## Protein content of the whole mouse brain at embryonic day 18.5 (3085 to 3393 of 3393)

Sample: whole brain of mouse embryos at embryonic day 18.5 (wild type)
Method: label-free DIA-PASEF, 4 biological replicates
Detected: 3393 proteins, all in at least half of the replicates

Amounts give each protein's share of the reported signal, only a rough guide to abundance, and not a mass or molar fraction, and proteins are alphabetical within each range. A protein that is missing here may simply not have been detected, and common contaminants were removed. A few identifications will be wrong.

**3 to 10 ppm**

| gene | protein name |
| --- | --- |
| Abcb7 | Iron-sulfur clusters transporter ABCB7, mitochondrial |
| Abcb8 | Mitochondrial potassium channel ATP-binding subunit |
| Abhd17b | Alpha/beta hydrolase domain-containing protein 17B |
| Abhd4 | (Lyso)-N-acylphosphatidylethanolamine lipase |
| Acap2 | Arf-GAP with coiled-coil, ANK repeat and PH domain-containing protein 2 |
| Acsl1 | Long-chain-fatty-acid--CoA ligase 1 |
| Acss1 | Acetyl-coenzyme A synthetase 2-like, mitochondrial |
| Actr3b | Actin-related protein 3B |
| Adam23 | Disintegrin and metalloproteinase domain-containing protein 23 |
| Adcy5 | Adenylate cyclase type 5 |
| Adss1 | Adenylosuccinate synthetase isozyme 1 |
| Agpat5 | 1-acyl-sn-glycerol-3-phosphate acyltransferase epsilon |
| Agps | Alkyldihydroxyacetonephosphate synthase, peroxisomal |
| Akap8 | A-kinase anchor protein 8 |
| Als2 | Alsin |
| Ampd3 | AMP deaminase 3 |
| Aplp2 | Amyloid beta precursor like protein 2 |
| Arfgap3 | ADP-ribosylation factor GTPase-activating protein 3 |
| Arhgap23 | Rho GTPase-activating protein 23 |
| Arhgap39 | Rho GTPase-activating protein 39 |
| Astn2 | Astrotactin-2 |
| Ate1 | Arginyl-tRNA--protein transferase 1 |
| Atg16l1 | Autophagy-related protein 16-1 |
| Atg5 | Autophagy protein 5 |
| Atp2c1 | Calcium-transporting ATPase type 2C member 1 |
| Bcl2l1 | Bcl-2-like protein 1 |
| Bet1 | BET1 homolog |
| Brd3 | Bromodomain-containing protein 3 |
| Camkk1 | Calcium/calmodulin-dependent protein kinase kinase 1 |
| Ccdc136 | Coiled-coil domain-containing protein 136 |
| Cd82 | CD82 antigen |
| Cdc23 | Cell division cycle protein 23 homolog |
| Cdc42bpa | Serine/threonine-protein kinase MRCK alpha |
| Ces1c | Carboxylesterase 1C |
| Chd5 | Chromodomain-helicase-DNA-binding protein 5 |
| Chmp4b | Charged multivesicular body protein 4b |
| Chmp7 | Charged multivesicular body protein 7 |
| Cisd2 | CDGSH iron-sulfur domain-containing protein 2 |
| Clcn3 | H(+)/Cl(-) exchange transporter 3 |
| Clpx | ATP-dependent clpX-like chaperone, mitochondrial |
| Clybl | Citramalyl-CoA lyase, mitochondrial |
| Cmpk2 | UMP-CMP kinase 2, mitochondrial |
| Cnksr2 | Connector enhancer of kinase suppressor of ras 2 |
| Coq9 | Ubiquinone biosynthesis protein COQ9, mitochondrial |
| Coro2a | Coronin-2A |
| Cox7a2l | Cytochrome c oxidase subunit 7A2-like, mitochondrial |
| Cp | Ceruloplasmin |
| Cpeb2 | Cytoplasmic polyadenylation element-binding protein 2 |
| Cpne7 | Copine-7 |
| Cpped1 | Serine/threonine-protein phosphatase CPPED1 |
| Cpsf2 | Cleavage and polyadenylation specificity factor subunit 2 |
| Creld1 | Protein disulfide isomerase Creld1 |
| Csnk1g3 | Casein kinase I isoform gamma-3 |
| Dctn6 | Dynactin subunit 6 |
| Ddx3y | ATP-dependent RNA helicase DDX3Y |
| Dhodh | Dihydroorotate dehydrogenase (quinone), mitochondrial |
| Dhrs4 | Dehydrogenase/reductase SDR family member 4 |
| Dhrs7 | Dehydrogenase/reductase SDR family member 7 |
| Dhx29 | ATP-dependent RNA helicase DHX29 |
| Dnajb12 | DnaJ homolog subfamily B member 12 |
| Dnajc2 | DnaJ homolog subfamily C member 2 |
| Doc2a | Double C2-like domain-containing protein alpha |
| Dock4 | Dedicator of cytokinesis protein 4 |
| Ecsit | Evolutionarily conserved signaling intermediate in Toll pathway, mitochondrial |
| Ehd2 | EH domain-containing protein 2 |
| Elfn2 | Protein phosphatase 1 regulatory subunit 29 |
| Ephx2 | Bifunctional epoxide hydrolase 2 |
| Ero1a | ERO1-like protein alpha |
| Fam3c | Protein FAM3C |
| Fam91a1 | Protein FAM91A1 |
| Fdxr | NADPH:adrenodoxin oxidoreductase, mitochondrial |
| Flad1 | FAD synthase |
| Fn3krp | Ketosamine-3-kinase |
| Fnbp1 | Formin-binding protein 1 |
| Fxn | Frataxin, mitochondrial |
| Fyn | Tyrosine-protein kinase Fyn |
| Gabrg2 | Gamma-aminobutyric acid receptor subunit gamma-2 |
| Gad2 | Glutamate decarboxylase 2 |
| Garnl3 | GTPase-activating Rap/Ran-GAP domain-like protein 3 |
| Gatm | Glycine amidinotransferase, mitochondrial |
| Gcat | 2-amino-3-ketobutyrate coenzyme A ligase, mitochondrial |
| Gcc2 | GRIP and coiled-coil domain-containing protein 2 |
| Gde1 | Glycerophosphodiester phosphodiesterase 1 |
| Gpr158 | Metabotropic glycine receptor |
| Grid1 | Glutamate receptor ionotropic, delta-1 |
| Gsta4 | Glutathione S-transferase A4 |
| Gys1 | Glycogen [starch] synthase, muscle |
| Habp4 | Intracellular hyaluronan-binding protein 4 |
| Hars2 | Histidine--tRNA ligase, mitochondrial |
| Hddc2 | 5'-deoxynucleotidase HDDC2 |
| Hebp1 | Heme-binding protein 1 |
| Hint2 | Adenosine 5'-monophosphoramidase HINT2 |
| Hint3 | Adenosine 5'-monophosphoramidase HINT3 |
| Hmgcs2 | Hydroxymethylglutaryl-CoA synthase, mitochondrial |
| Hs1bp3 | HCLS1-binding protein 3 |
| Hsd17b7 | 3-keto-steroid reductase/17-beta-hydroxysteroid dehydrogenase 7 |
| Hspb1 | Heat shock protein beta-1 |
| Inpp5a | Inositol polyphosphate-5-phosphatase A |
| Ipo11 | Importin-11 |
| Itga1 | Integrin alpha-1 |
| Itgav | Integrin alpha-V |
| Kcnd3 | A-type voltage-gated potassium channel KCND3 |
| Kctd16 | BTB/POZ domain-containing protein KCTD16 |
| Kyat1 | Kynurenine--oxoglutarate transaminase 1 |
| Lactb | Serine beta-lactamase-like protein LACTB, mitochondrial |
| Lamb2 | Laminin subunit beta-2 |
| Lars2 | Probable leucine--tRNA ligase, mitochondrial |
| Letmd1 | LETM1 domain-containing protein 1 |
| Lhpp | Phospholysine phosphohistidine inorganic pyrophosphate phosphatase |
| Limch1 | LIM and calponin homology domains-containing protein 1 |
| Lnpep | Leucyl-cystinyl aminopeptidase |
| Lpcat4 | Lysophospholipid acyltransferase LPCAT4 |
| Marchf5 | E3 ubiquitin-protein ligase MARCHF5 |
| Mark4 | MAP/microtubule affinity-regulating kinase 4 |
| Mboat7 | Membrane-bound acylglycerophosphatidylinositol O-acyltransferase MBOAT7 |
| Mcat | Malonyl-CoA-acyl carrier protein transacylase, mitochondrial |
| Mcm7 | DNA replication licensing factor MCM7 |
| Me3 | NADP-dependent malic enzyme, mitochondrial |
| Mesd | LRP chaperone MESD |
| Mia2 | Melanoma inhibitory activity protein 2 |
| Mlycd | Malonyl-CoA decarboxylase, mitochondrial |
| Mpped2 | Metallophosphoesterase MPPED2 |
| Mrpl1 | Large ribosomal subunit protein uL1m |
| Mrps28 | Small ribosomal subunit protein bS1m |
| Mterf2 | Transcription termination factor 2, mitochondrial |
| Mug1 | Murinoglobulin-1 |
| Myl9 | Myosin regulatory light polypeptide 9 |
| Myo1c | Unconventional myosin-Ic |
| Myo1d | Unconventional myosin-Id |
| Naa25 | N-alpha-acetyltransferase 25, NatB auxiliary subunit |
| Nadk2 | NAD kinase 2, mitochondrial |
| Nebl | LIM zinc-binding domain-containing Nebulette |
| Nos1 | Nitric oxide synthase 1 |
| Nrbp2 | Nuclear receptor-binding protein 2 |
| Ntrk3 | NT-3 growth factor receptor |
| Nup210 | Nuclear pore membrane glycoprotein 210 |
| Otud7b | OTU domain-containing protein 7B |
| Pank4 | 4'-phosphopantetheine phosphatase |
| Pcp2 | Purkinje cell protein 2 |
| Pde1a | Dual specificity calcium/calmodulin-dependent 3',5'-cyclic nucleotide phosphodiesterase 1A |
| Pde4d | 3',5'-cyclic-AMP phosphodiesterase 4D |
| Pdk2 | [Pyruvate dehydrogenase (acetyl-transferring)] kinase isozyme 2, mitochondrial |
| Pgbd5 | PiggyBac transposable element-derived protein 5 |
| Phyhip | Phytanoyl-CoA hydroxylase-interacting protein |
| Pi4k2a | Phosphatidylinositol 4-kinase type 2-alpha |
| Pkn1 | Serine/threonine-protein kinase N1 |
| Plcd1 | 1-phosphatidylinositol 4,5-bisphosphate phosphodiesterase delta-1 |
| Pnpt1 | Polyribonucleotide nucleotidyltransferase 1, mitochondrial |
| Poglut1 | Protein O-glucosyltransferase 1 |
| Prnp | Major prion protein |
| Psd | PH and SEC7 domain-containing protein 1 |
| Ptpn1 | Tyrosine-protein phosphatase non-receptor type 1 |
| Pts | 6-pyruvoyl tetrahydrobiopterin synthase |
| Purg | Purine-rich element-binding protein gamma |
| Q3UE31 | Uncharacterized protein KIAA0930 homolog |
| Rab15 | Ras-related protein Rab-15 |
| Rab3gap1 | Rab3 GTPase-activating protein catalytic subunit |
| Ranbp9 | Ran-binding protein 9 |
| Rap1gap2 | Rap1 GTPase-activating protein 2 |
| Rasgrf1 | Ras-specific guanine nucleotide-releasing factor 1 |
| Rasgrf2 | Ras-specific guanine nucleotide-releasing factor 2 |
| Rbsn | Rabenosyn-5 |
| Rgs14 | Regulator of G-protein signaling 14 |
| Rilpl1 | RILP-like protein 1 |
| Ryr2 | Ryanodine receptor 2 |
| S100a1 | Protein S100-A1 |
| S100a13 | Protein S100-A13 |
| Sar1a | Small COPII coat GTPase SAR1A |
| Selenbp1 | Methanethiol oxidase |
| Selenom | Selenoprotein M |
| Septin8 | Septin-8 |
| Serpina1b | Alpha-1-antitrypsin 1-2 |
| Setd7 | Histone-lysine N-methyltransferase SETD7 |
| Sh3gl3 | Endophilin-A3 |
| Shank3 | SH3 and multiple ankyrin repeat domains protein 3 |
| Shisa7 | Protein shisa-7 |
| Sik3 | Serine/threonine-protein kinase SIK3 |
| Slc25a46 | Mitochondrial outer membrane protein SLC25A46 |
| Slc30a9 | Proton-coupled zinc antiporter SLC30A9, mitochondrial |
| Slc7a14 | Solute carrier family 7 member 14 |
| Slc8a3 | Sodium/calcium exchanger 3 |
| Slc9a1 | Sodium/hydrogen exchanger 1 |
| Snx32 | Sorting nexin-32 |
| Spock2 | Testican-2 |
| Stat3 | Signal transducer and activator of transcription 3 |
| Stxbp6 | Syntaxin-binding protein 6 |
| Suox | Sulfite oxidase, mitochondrial |
| Syngap1 | Ras/Rap GTPase-activating protein SynGAP |
| Synj2bp | Synaptojanin-2-binding protein |
| Syt6 | Synaptotagmin-6 |
| Taco1 | Translational activator of cytochrome c oxidase 1 |
| Tagln | Transgelin |
| Tbc1d17 | TBC1 domain family member 17 |
| Traf3 | TNF receptor-associated factor 3 |
| Trmu | Mitochondrial tRNA-specific 2-thiouridylase 1 |
| Ttc7b | Tetratricopeptide repeat protein 7B |
| Vac14 | Protein VAC14 homolog |
| Vamp1 | Vesicle-associated membrane protein 1 |
| Wasf3 | Actin-binding protein WASF3 |
| Wdr91 | WD repeat-containing protein 91 |
| Wnk1 | Serine/threonine-protein kinase WNK1 |
| Zer1 | Protein zer-1 homolog |
| Zfyve1 | Zinc finger FYVE domain-containing protein 1 |

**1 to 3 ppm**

| gene name | description |
| --- | --- |
| Aaas | Aladin |
| Asap1 | Arf-GAP with SH3 domain, ANK repeat and PH domain-containing protein 1 |
| Aspscr1 | Tether containing UBX domain for GLUT4 |
| Bsdc1 | BSD domain-containing protein 1 |
| Cbarp | Voltage-dependent calcium channel beta subunit-associated regulatory protein |
| Clgn | Calmegin |
| Cmbl | Carboxymethylenebutenolidase homolog |
| Cnp | 2',3'-cyclic-nucleotide 3'-phosphodiesterase |
| Commd2 | COMM domain-containing protein 2 |
| Cpd | Carboxypeptidase D |
| Creg1 | Protein CREG1 |
| Crppa | D-ribitol-5-phosphate cytidylyltransferase |
| Dagla | Diacylglycerol lipase-alpha |
| Dgkh | Diacylglycerol kinase eta |
| Dlgap1 | Disks large-associated protein 1 |
| Dlgap2 | Disks large-associated protein 2 |
| Dlgap3 | Disks large-associated protein 3 |
| Dnajb5 | DnaJ homolog subfamily B member 5 |
| Dock1 | Dedicator of cytokinesis protein 1 |
| Dync2h1 | Cytoplasmic dynein 2 heavy chain 1 |
| Edc3 | Enhancer of mRNA-decapping protein 3 |
| Eif4e2 | Eukaryotic translation initiation factor 4E type 2 |
| Fam120b | Constitutive coactivator of peroxisome proliferator-activated receptor gamma |
| Fhip1b | FHF complex subunit HOOK-interacting protein 1B |
| Galc | Galactocerebrosidase |
| Gale | UDP-glucose 4-epimerase |
| Gda | Guanine deaminase |
| Glb1 | Beta-galactosidase |
| Gprasp1 | G-protein coupled receptor-associated sorting protein 1 |
| Grid2 | Glutamate receptor ionotropic, delta-2 |
| Hcn1 | Potassium/sodium hyperpolarization-activated cyclic nucleotide-gated channel 1 |
| Herc4 | Probable E3 ubiquitin-protein ligase HERC4 |
| Hmbs | Porphobilinogen deaminase |
| Hmg20a | High mobility group protein 20A |
| Jup | Junction plakoglobin |
| Kcna6 | Potassium voltage-gated channel subfamily A member 6 |
| Kcnq2 | Potassium voltage-gated channel subfamily KQT member 2 |
| Lman2 | Vesicular integral-membrane protein VIP36 |
| Lrrc7 | Leucine-rich repeat-containing protein 7 |
| Lrrc8c | Volume-regulated anion channel subunit LRRC8C |
| Man2c1 | Alpha-mannosidase 2C1 |
| Mlst8 | Target of rapamycin complex subunit LST8 |
| Mmgt1 | ER membrane protein complex subunit 5 |
| Mrpl24 | Large ribosomal subunit protein uL24m |
| Mrpl45 | Large ribosomal subunit protein mL45 |
| Mrpl58 | Large ribosomal subunit protein mL62 |
| Mrps22 | Small ribosomal subunit protein mS22 |
| Mrps34 | Small ribosomal subunit protein mS34 |
| Mrtfb | Myocardin-related transcription factor B |
| Msh2 | DNA mismatch repair protein Msh2 |
| Mtmr6 | Phosphatidylinositol-3,5-bisphosphate 3-phosphatase MTMR6 |
| Mtss1 | Protein MTSS 1 |
| Nfs1 | Cysteine desulfurase |
| Nit1 | Deaminated glutathione amidase |
| Nqo2 | Ribosyldihydronicotinamide dehydrogenase [quinone] |
| Nsmf | NMDA receptor synaptonuclear signaling and neuronal migration factor |
| Nt5c2 | Cytosolic purine 5'-nucleotidase |
| Ntng1 | Netrin-G1 |
| Nudt16 | U8 snoRNA-decapping enzyme |
| Nup133 | Nuclear pore complex protein Nup133 |
| Otud7a | OTU domain-containing protein 7A |
| Oxsm | 3-oxoacyl-[acyl-carrier-protein] synthase, mitochondrial |
| Penk | Proenkephalin-A |
| Pex5l | PEX5-related protein |
| Ppp4r3a | Serine/threonine-protein phosphatase 4 regulatory subunit 3A |
| Prkag2 | 5'-AMP-activated protein kinase subunit gamma-2 |
| Prkcd | Protein kinase C delta type |
| Prodh | Proline dehydrogenase 1, mitochondrial |
| Prom1 | Prominin-1 |
| Ptpn5 | Tyrosine-protein phosphatase non-receptor type 5 |
| Pvalb | Parvalbumin alpha |
| Pycard | Apoptosis-associated speck-like protein containing a CARD |
| R3hdm2 | R3H domain-containing protein 2 |
| Rab3ip | Rab-3A-interacting protein |
| Raver1 | Ribonucleoprotein PTB-binding 1 |
| Rimbp2 | RIMS-binding protein 2 |
| Rims2 | Regulating synaptic membrane exocytosis protein 2 |
| Rnf141 | RING finger protein 141 |
| Rps6ka3 | Ribosomal protein S6 kinase alpha-3 |
| Sdhaf2 | Succinate dehydrogenase assembly factor 2, mitochondrial |
| Sec24a | Protein transport protein Sec24A |
| Serpina3k | Serine protease inhibitor A3K |
| Sin3a | Paired amphipathic helix protein Sin3a |
| Slc2a13 | Proton myo-inositol cotransporter |
| Slc30a1 | Proton-coupled zinc antiporter SLC30A1 |
| Snph | Syntaphilin |
| Sorl1 | Sortilin-related receptor |
| Tango2 | Transport and Golgi organization 2 homolog |
| Tmcc2 | Transmembrane and coiled-coil domains protein 2 |
| Uqcc1 | Ubiquinol-cytochrome c reductase complex assembly factor 1 |
| Vps41 | Vacuolar protein sorting-associated protein 41 homolog |
| Wnk2 | Serine/threonine-protein kinase WNK2 |

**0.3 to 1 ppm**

| symbol | protein |
| --- | --- |
| Bag2 | BAG family molecular chaperone regulator 2 |
| Bcas1 | Breast carcinoma-amplified sequence 1 homolog |
| Dgkb | Diacylglycerol kinase beta |
| Mycbp | c-Myc-binding protein |
| Myh8 | Myosin-8 |
| Nptx1 | Neuronal pentraxin-1 |
| Nrp2 | Neuropilin-2 |
| Pgs1 | CDP-diacylglycerol--glycerol-3-phosphate 3-phosphatidyltransferase, mitochondrial |
| Rfk | Riboflavin kinase |
| Shisa6 | Protein shisa-6 |
| Stim2 | Stromal interaction molecule 2 |
| Stx5 | Syntaxin-5 |
| Tesc | Calcineurin B homologous protein 3 |
| Tpbg | Trophoblast glycoprotein |